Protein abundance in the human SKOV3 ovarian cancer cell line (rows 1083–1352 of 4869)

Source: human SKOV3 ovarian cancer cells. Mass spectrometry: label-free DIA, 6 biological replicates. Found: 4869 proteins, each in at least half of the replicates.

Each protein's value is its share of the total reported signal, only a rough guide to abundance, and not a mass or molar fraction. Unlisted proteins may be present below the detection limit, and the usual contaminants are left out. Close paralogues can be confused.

1083. LRRC47 – Leucine-rich repeat-containing protein 47 | 0.015%
1084. ITPA – Inosine triphosphate pyrophosphatase | 0.015%
1085. UAP1 – UDP-N-acetylhexosamine pyrophosphorylase | 0.015%
1086. ARL6IP5 – PRA1 family protein 3 | 0.015%
1087. PFDN1 – Prefoldin subunit 1 | 0.015%
1088. EDC4 – Enhancer of mRNA-decapping protein 4 | 0.015%
1089. SRSF2 – Serine/arginine-rich splicing factor 2 | 0.015%
1090. CNOT1 – CCR4-NOT transcription complex subunit 1 | 0.014%
1091. MATR3 – Matrin-3 | 0.014%
1092. SUPT16H – FACT complex subunit SPT16 | 0.014%
1093. SYNGR2 – Synaptogyrin-2 | 0.014%
1094. RPL36A – Large ribosomal subunit protein eL42 | 0.014%
1095. SMC2 – Structural maintenance of chromosomes protein 2 | 0.014%
1096. SBDS – Ribosome maturation protein SBDS | 0.014%
1097. MYDGF – Myeloid-derived growth factor | 0.014%
1098. GRHPR – Glyoxylate reductase/hydroxypyruvate reductase | 0.014%
1099. AP1G1 – AP-1 complex subunit gamma-1 | 0.014%
1100. EEA1 – Early endosome antigen 1 | 0.014%
1101. TMED10 – Transmembrane emp24 domain-containing protein 10 | 0.014%
1102. MAGOH/MAGOHB – Protein mago nashi homolog | 0.014%
1103. IPO7 – Importin-7 | 0.014%
1104. SNRPF – Small nuclear ribonucleoprotein F | 0.014%
1105. USO1 – General vesicular transport factor p115 | 0.014%
1106. COX5A – Cytochrome c oxidase subunit 5A, mitochondrial | 0.014%
1107. SMC4 – Structural maintenance of chromosomes protein 4 | 0.014%
1108. DNAJC8 – DnaJ homolog subfamily C member 8 | 0.014%
1109. CAPS – Calcyphosin | 0.014%
1110. AXL – Tyrosine-protein kinase receptor UFO | 0.014%
1111. HEBP2 – Heme-binding protein 2 | 0.014%
1112. AP2A2 – AP-2 complex subunit alpha-2 | 0.014%
1113. TPT1 – Translationally-controlled tumor protein | 0.014%
1114. JPT1 – Jupiter microtubule associated homolog 1 | 0.014%
1115. RBMS2 – RNA-binding motif, single-stranded-interacting protein 2 | 0.014%
1116. WASF2 – Actin-binding protein WASF2 | 0.014%
1117. RPS24 – Small ribosomal subunit protein eS24 | 0.014%
1118. PCNP – PEST proteolytic signal-containing nuclear protein | 0.014%
1119. AK4 – Adenylate kinase 4, mitochondrial | 0.014%
1120. MAPK3 – Mitogen-activated protein kinase 3 | 0.014%
1121. INF2 – Inverted formin-2 | 0.014%
1122. NUP85 – Nuclear pore complex protein Nup85 | 0.014%
1123. ATP6V1E1 – V-type proton ATPase subunit E 1 | 0.014%
1124. ALYREF – THO complex subunit 4 | 0.014%
1125. SF1 – Splicing factor 1 | 0.014%
1126. GNAI3 – Guanine nucleotide-binding protein G(i) subunit alpha-3 | 0.014%
1127. MTMR2 – Phosphatidylinositol-3,5-bisphosphate 3-phosphatase MTMR2 | 0.014%
1128. LSM2 – U6 snRNA-associated Sm-like protein LSm2 | 0.014%
1129. OSTF1 – Osteoclast-stimulating factor 1 | 0.014%
1130. DCTN3 – Dynactin subunit 3 | 0.014%
1131. SNRNP40 – U5 small nuclear ribonucleoprotein 40 kDa protein | 0.014%
1132. RBM3 – RNA-binding protein 3 | 0.014%
1133. GALE – UDP-glucose 4-epimerase | 0.014%
1134. LGALS3 – Galectin-3 | 0.014%
1135. TBCB – Tubulin-folding cofactor B | 0.014%
1136. PRPS1 – Ribose-phosphate pyrophosphokinase 1 | 0.014%
1137. NENF – Neudesin | 0.014%
1138. GTPBP4 – GTP-binding protein 4 | 0.014%
1139. RHOA – Transforming protein RhoA | 0.014%
1140. NDUFV1 – NADH dehydrogenase [ubiquinone] flavoprotein 1, mitochondrial | 0.014%
1141. PRKAR2A – cAMP-dependent protein kinase type II-alpha regulatory subunit | 0.014%
1142. ME2 – NAD-dependent malic enzyme, mitochondrial | 0.014%
1143. HEXB – Beta-hexosaminidase subunit beta | 0.014%
1144. XRN2 – 5'-3' exoribonuclease 2 | 0.014%
1145. TOP1 – DNA topoisomerase 1 | 0.014%
1146. SEC61A1 – Protein transport protein Sec61 subunit alpha isoform 1 | 0.014%
1147. IMMT – MICOS complex subunit MIC60 | 0.014%
1148. MARS1 – Methionine--tRNA ligase, cytoplasmic | 0.014%
1149. USP47 – Ubiquitin carboxyl-terminal hydrolase 47 | 0.014%
1150. EIF3E – Eukaryotic translation initiation factor 3 subunit E | 0.014%
1151. DLAT – Dihydrolipoyllysine-residue acetyltransferase component of pyruvate dehydrogenase complex, mitochondrial | 0.014%
1152. PPP3CB/PPP3CA – Serine/threonine-protein phosphatase 2B catalytic subunit beta isoform | 0.014%
1153. RIOX1 – Ribosomal oxygenase 1 | 0.014%
1154. ENAH – Protein enabled homolog | 0.014%
1155. EFHD2 – EF-hand domain-containing protein D2 | 0.014%
1156. ACTR1B/ACTR1A – Beta-centractin | 0.013%
1157. TBCD – Tubulin-specific chaperone D | 0.013%
1158. PDCD10 – Programmed cell death protein 10 | 0.013%
1159. NAT10 – RNA cytidine acetyltransferase | 0.013%
1160. MAD2L1 – Mitotic spindle assembly checkpoint protein MAD2A | 0.013%
1161. SURF4 – Surfeit locus protein 4 | 0.013%
1162. SCEL – Sciellin | 0.013%
1163. CIRBP – Cold-inducible RNA-binding protein | 0.013%
1164. ITGB4 – Integrin beta-4 | 0.013%
1165. MLEC – Malectin | 0.013%
1166. FBXL6 – F-box/LRR-repeat protein 6 | 0.013%
1167. STK25/STK26 – Serine/threonine-protein kinase 25 | 0.013%
1168. ELOVL5 – Very long chain fatty acid elongase 5 | 0.013%
1169. MCM3 – DNA replication licensing factor MCM3 | 0.013%
1170. ACOX1 – Peroxisomal acyl-coenzyme A oxidase 1 | 0.013%
1171. PTGR1 – Prostaglandin reductase 1 | 0.013%
1172. QSOX1 – Sulfhydryl oxidase 1 | 0.013%
1173. NDUFB9 – NADH dehydrogenase [ubiquinone] 1 beta subcomplex subunit 9 | 0.013%
1174. GGH – Gamma-glutamyl hydrolase | 0.013%
1175. HMGB2 – High mobility group protein B2 | 0.013%
1176. EIF3D – Eukaryotic translation initiation factor 3 subunit D | 0.013%
1177. STAU1 – Double-stranded RNA-binding protein Staufen homolog 1 | 0.013%
1178. PACSIN2 – Protein kinase C and casein kinase substrate in neurons protein 2 | 0.013%
1179. PSMD10 – 26S proteasome non-ATPase regulatory subunit 10 | 0.013%
1180. EIF1AX – Eukaryotic translation initiation factor 1A, X-chromosomal | 0.013%
1181. IKBIP – Inhibitor of nuclear factor kappa-B kinase-interacting protein | 0.013%
1182. PGAM5 – Serine/threonine-protein phosphatase PGAM5, mitochondrial | 0.013%
1183. XPO1 – Exportin-1 | 0.013%
1184. NASP – Nuclear autoantigenic sperm protein | 0.013%
1185. PPP4C – Serine/threonine-protein phosphatase 4 catalytic subunit | 0.013%
1186. NOP58 – Nucleolar protein 58 | 0.013%
1187. ASS1 – Argininosuccinate synthase | 0.013%
1188. ERAP2 – Endoplasmic reticulum aminopeptidase 2 | 0.013%
1189. ECH1 – Delta(3,5)-Delta(2,4)-dienoyl-CoA isomerase, mitochondrial | 0.013%
1190. CNPY2 – Protein canopy homolog 2 | 0.013%
1191. PRPF8 – Pre-mRNA-processing-splicing factor 8 | 0.013%
1192. ATP6V1B2 – V-type proton ATPase subunit B, brain isoform | 0.013%
1193. DPYSL2 – Dihydropyrimidinase-related protein 2 | 0.013%
1194. CPSF6 – Cleavage and polyadenylation specificity factor subunit 6 | 0.013%
1195. ARL8A/ARL8B – ADP-ribosylation factor-like protein 8A | 0.013%
1196. LACTB – Serine beta-lactamase-like protein LACTB, mitochondrial | 0.013%
1197. SEC13 – Protein SEC13 homolog | 0.013%
1198. GNA11 – Guanine nucleotide-binding protein subunit alpha-11 | 0.013%
1199. ARHGEF1 – Rho guanine nucleotide exchange factor 1 | 0.013%
1200. SLC25A24 – Mitochondrial adenyl nucleotide antiporter SLC25A24 | 0.013%
1201. CMBL – Carboxymethylenebutenolidase homolog | 0.013%
1202. RELA – Transcription factor p65 | 0.013%
1203. FLOT2 – Flotillin-2 | 0.013%
1204. CD2AP – CD2-associated protein | 0.013%
1205. AASDHPPT – L-aminoadipate-semialdehyde dehydrogenase-phosphopantetheinyl transferase | 0.013%
1206. YARS2 – Tyrosine--tRNA ligase, mitochondrial | 0.013%
1207. PHF6 – PHD finger protein 6 | 0.013%
1208. TMPO – Lamina-associated polypeptide 2, isoform alpha | 0.013%
1209. TUBB3 – Tubulin beta-3 chain | 0.013%
1210. TMEM106B – Transmembrane protein 106B | 0.013%
1211. NIPBL – Nipped-B-like protein | 0.013%
1212. NDUFS7 – NADH dehydrogenase [ubiquinone] iron-sulfur protein 7, mitochondrial | 0.013%
1213. ATG3 – Ubiquitin-like-conjugating enzyme ATG3 | 0.013%
1214. HEXIM1 – Protein HEXIM1 | 0.013%
1215. PPP1CB – Serine/threonine-protein phosphatase PP1-beta catalytic subunit | 0.013%
1216. KANK2 – KN motif and ankyrin repeat domain-containing protein 2 | 0.013%
1217. PPP4R1 – Serine/threonine-protein phosphatase 4 regulatory subunit 1 | 0.013%
1218. UBXN1 – UBX domain-containing protein 1 | 0.013%
1219. PTRHD1 – Putative peptidyl-tRNA hydrolase PTRHD1 | 0.013%
1220. APEH – Acylamino-acid-releasing enzyme | 0.013%
1221. SPAG9 – C-Jun-amino-terminal kinase-interacting protein 4 | 0.013%
1222. CAP2 – Adenylyl cyclase-associated protein 2 | 0.013%
1223. NCSTN – Nicastrin | 0.013%
1224. DAZAP1 – DAZ-associated protein 1 | 0.013%
1225. CAVIN3 – Caveolae-associated protein 3 | 0.013%
1226. HIBADH – 3-hydroxyisobutyrate dehydrogenase, mitochondrial | 0.012%
1227. MGST2 – Microsomal glutathione S-transferase 2 | 0.012%
1228. EPHA2 – Ephrin type-A receptor 2 | 0.012%
1229. TSG101 – Tumor susceptibility gene 101 protein | 0.012%
1230. ACOT9 – Acyl-coenzyme A thioesterase 9, mitochondrial | 0.012%
1231. XPO7 – Exportin-7 | 0.012%
1232. GPX8 – Probable glutathione peroxidase 8 | 0.012%
1233. PDCD5 – Programmed cell death protein 5 | 0.012%
1234. HACD3 – Very-long-chain (3R)-3-hydroxyacyl-CoA dehydratase 3 | 0.012%
1235. ZC3H18 – Zinc finger CCCH domain-containing protein 18 | 0.012%
1236. RAB21 – Ras-related protein Rab-21 | 0.012%
1237. ASRGL1 – Isoaspartyl peptidase/L-asparaginase | 0.012%
1238. SLC16A3 – Monocarboxylate transporter 4 | 0.012%
1239. GOPC – Golgi-associated PDZ and coiled-coil motif-containing protein | 0.012%
1240. PIN4 – Peptidyl-prolyl cis-trans isomerase NIMA-interacting 4 | 0.012%
1241. HCFC1 – Host cell factor 1 | 0.012%
1242. CCDC22 – Coiled-coil domain-containing protein 22 | 0.012%
1243. ECI1 – Enoyl-CoA delta isomerase 1, mitochondrial | 0.012%
1244. HAT1 – Histone acetyltransferase type B catalytic subunit | 0.012%
1245. EIF3I – Eukaryotic translation initiation factor 3 subunit I | 0.012%
1246. ALDH9A1 – 4-trimethylaminobutyraldehyde dehydrogenase | 0.012%
1247. FKBP4 – Peptidyl-prolyl cis-trans isomerase FKBP4 | 0.012%
1248. ERO1A – ERO1-like protein alpha | 0.012%
1249. CSNK2A2 – Casein kinase II subunit alpha' | 0.012%
1250. UBR4 – E3 ubiquitin-protein ligase UBR4 | 0.012%
1251. STRAP – Serine-threonine kinase receptor-associated protein | 0.012%
1252. FAM120A – Constitutive coactivator of PPAR-gamma-like protein 1 | 0.012%
1253. VPS13C – Intermembrane lipid transfer protein VPS13C | 0.012%
1254. IGF2R – Cation-independent mannose-6-phosphate receptor | 0.012%
1255. HMGCS1 – Hydroxymethylglutaryl-CoA synthase, cytoplasmic | 0.012%
1256. SRSF6 – Serine/arginine-rich splicing factor 6 | 0.012%
1257. EMD – Emerin | 0.012%
1258. EIF4B – Eukaryotic translation initiation factor 4B | 0.012%
1259. AIG1 – Androgen-induced gene 1 protein | 0.012%
1260. PPP1R7 – Protein phosphatase 1 regulatory subunit 7 | 0.012%
1261. PNPO – Pyridoxine-5'-phosphate oxidase | 0.012%
1262. KIAA0319L – Dyslexia-associated protein KIAA0319-like protein | 0.012%
1263. PQBP1 – Polyglutamine-binding protein 1 | 0.012%
1264. ANP32E – Acidic leucine-rich nuclear phosphoprotein 32 family member E | 0.012%
1265. NCK1 – SH2/SH3 adapter protein NCK1 | 0.012%
1266. TMED9 – Transmembrane emp24 domain-containing protein 9 | 0.012%
1267. SNRPB2 – U2 small nuclear ribonucleoprotein B'' | 0.012%
1268. CNP – 2',3'-cyclic-nucleotide 3'-phosphodiesterase | 0.012%
1269. SNX4 – Sorting nexin-4 | 0.012%
1270. CYB5B – Cytochrome b5 type B | 0.012%
1271. CCAR1 – Cell division cycle and apoptosis regulator protein 1 | 0.012%
1272. ARMT1 – Damage-control phosphatase ARMT1 | 0.012%
1273. CRYAB – Alpha-crystallin B chain | 0.012%
1274. OSTC – Oligosaccharyltransferase complex subunit OSTC | 0.012%
1275. COPS4 – COP9 signalosome complex subunit 4 | 0.012%
1276. APPL1 – DCC-interacting protein 13-alpha | 0.012%
1277. CASP3 – Caspase-3 | 0.012%
1278. DNAJC9 – DnaJ homolog subfamily C member 9 | 0.012%
1279. BCAT2 – Branched-chain-amino-acid aminotransferase, mitochondrial | 0.012%
1280. ARL1 – ADP-ribosylation factor-like protein 1 | 0.012%
1281. PML – Protein PML | 0.012%
1282. GNE – Bifunctional UDP-N-acetylglucosamine 2-epimerase/N-acetylmannosamine kinase | 0.012%
1283. P4HA1 – Prolyl 4-hydroxylase subunit alpha-1 | 0.012%
1284. CRKL – Crk-like protein | 0.012%
1285. WARS1 – Tryptophan--tRNA ligase, cytoplasmic | 0.012%
1286. PRKAA1 – 5'-AMP-activated protein kinase catalytic subunit alpha-1 | 0.012%
1287. DIAPH1 – Protein diaphanous homolog 1 | 0.012%
1288. ATP6V0D1 – V-type proton ATPase subunit d 1 | 0.012%
1289. ACACA – Acetyl-CoA carboxylase 1 | 0.012%
1290. FDPS – Farnesyl pyrophosphate synthase | 0.012%
1291. MYO6 – Unconventional myosin-VI | 0.012%
1292. ABCC1 – Multidrug resistance-associated protein 1 | 0.012%
1293. HERC4 – Probable E3 ubiquitin-protein ligase HERC4 | 0.012%
1294. SNRPA – U1 small nuclear ribonucleoprotein A | 0.012%
1295. SNX27 – Sorting nexin-27 | 0.012%
1296. RBM47 – RNA-binding protein 47 | 0.012%
1297. ACTL6A – Actin-like protein 6A | 0.012%
1298. EIF4E – Eukaryotic translation initiation factor 4E | 0.012%
1299. MAIP1 – m-AAA protease-interacting protein 1, mitochondrial | 0.012%
1300. VASP – Vasodilator-stimulated phosphoprotein | 0.012%
1301. SH3GLB2 – Endophilin-B2 | 0.012%
1302. TAOK3 – Serine/threonine-protein kinase TAO3 | 0.012%
1303. ACAD9 – Complex I assembly factor ACAD9, mitochondrial | 0.012%
1304. TPP2 – Tripeptidyl-peptidase 2 | 0.012%
1305. ATP6V1A – V-type proton ATPase catalytic subunit A | 0.012%
1306. HADH – Hydroxyacyl-coenzyme A dehydrogenase, mitochondrial | 0.012%
1307. CHERP – Calcium homeostasis endoplasmic reticulum protein | 0.012%
1308. NOP2 – 28S rRNA (cytosine(4447)-C(5))-methyltransferase | 0.012%
1309. FLOT1 – Flotillin-1 | 0.012%
1310. GCLM – Glutamate--cysteine ligase regulatory subunit | 0.012%
1311. NOP56 – Nucleolar protein 56 | 0.012%
1312. DDX42 – ATP-dependent RNA helicase DDX42 | 0.012%
1313. HNRNPA0 – Heterogeneous nuclear ribonucleoprotein A0 | 0.012%
1314. SCAMP4 – Secretory carrier-associated membrane protein 4 | 0.012%
1315. GTF2F1 – General transcription factor IIF subunit 1 | 0.012%
1316. TMX3 – Protein disulfide-isomerase TMX3 | 0.012%
1317. GDA – Guanine deaminase | 0.011%
1318. PPIL1 – Peptidyl-prolyl cis-trans isomerase-like 1 | 0.011%
1319. ARL6IP1 – ADP-ribosylation factor-like protein 6-interacting protein 1 | 0.011%
1320. PRRC2C – Protein PRRC2C | 0.011%
1321. ALDH3A2 – Aldehyde dehydrogenase family 3 member A2 | 0.011%
1322. CSNK2A1 – Casein kinase II subunit alpha | 0.011%
1323. HIP1R – Huntingtin-interacting protein 1-related protein | 0.011%
1324. RPA1 – Replication protein A 70 kDa DNA-binding subunit | 0.011%
1325. DDX39B – Spliceosome RNA helicase DDX39B | 0.011%
1326. CIAPIN1 – Anamorsin | 0.011%
1327. PRPF6 – Pre-mRNA-processing factor 6 | 0.011%
1328. USP7 – Ubiquitin carboxyl-terminal hydrolase 7 | 0.011%
1329. PTPN1 – Tyrosine-protein phosphatase non-receptor type 1 | 0.011%
1330. BAIAP2 – BAR/IMD domain-containing adapter protein 2 | 0.011%
1331. RFC5 – Replication factor C subunit 5 | 0.011%
1332. UMPS – Uridine 5'-monophosphate synthase | 0.011%
1333. RAB23 – Ras-related protein Rab-23 | 0.011%
1334. YAP1 – Transcriptional coactivator YAP1 | 0.011%
1335. KIF21A – Kinesin-like protein KIF21A | 0.011%
1336. FKBP9 – Peptidyl-prolyl cis-trans isomerase FKBP9 | 0.011%
1337. LPP – Lipoma-preferred partner | 0.011%
1338. PSIP1 – PC4 and SFRS1-interacting protein | 0.011%
1339. EIF3M – Eukaryotic translation initiation factor 3 subunit M | 0.011%
1340. SRSF11 – Serine/arginine-rich splicing factor 11 | 0.011%
1341. FLII – Protein flightless-1 homolog | 0.011%
1342. CTPS2 – CTP synthase 2 | 0.011%
1343. DERL1 – Derlin-1 | 0.011%
1344. ACTBL2 – Beta-actin-like protein 2 | 0.011%
1345. TJP1 – Tight junction protein 1 | 0.011%
1346. CHORDC1 – Cysteine and histidine-rich domain-containing protein 1 | 0.011%
1347. UFL1 – E3 UFM1-protein ligase 1 | 0.011%
1348. AAK1 – AP2-associated protein kinase 1 | 0.011%
1349. CCDC124 – Coiled-coil domain-containing protein 124 | 0.011%
1350. FUBP3 – Far upstream element-binding protein 3 | 0.011%
1351. CSNK1A1 – Casein kinase I isoform alpha | 0.011%
1352. TMEM43 – Transmembrane protein 43 | 0.011%